# Plasmodium falciparum PF3D7_1315600, CDP-diacylglycerol--inositol 3-phosphatidyltransferase

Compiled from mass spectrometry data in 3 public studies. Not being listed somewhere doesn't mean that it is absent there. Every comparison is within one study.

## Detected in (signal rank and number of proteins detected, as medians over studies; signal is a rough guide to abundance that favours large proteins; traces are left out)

• gametocytes; rank 1100 of 4300 (1 study)
• cultured cells; rank 1200 of 3800 (2 studies, 940 to 1400)
• asexual blood stage (Plasmodium falciparum with Homo sapiens); rank 3200 of 5900 (1 study)